**ECHS1 – Uncharacterized protein in Gallus gallus [F1NR44]**

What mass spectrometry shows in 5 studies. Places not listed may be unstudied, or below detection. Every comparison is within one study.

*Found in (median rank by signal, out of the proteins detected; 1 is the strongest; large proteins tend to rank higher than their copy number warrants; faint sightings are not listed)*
  breast muscle [#150 of 400 (1 study)]
  liver [#530 of 3300 (2 studies, 220 to 840)]
  DT40 cells [#850 of 6100 (1 study)]
  brain [#900 of 6300 (1 study)]
  skeletal muscle [#440 of 1000 (1 study)]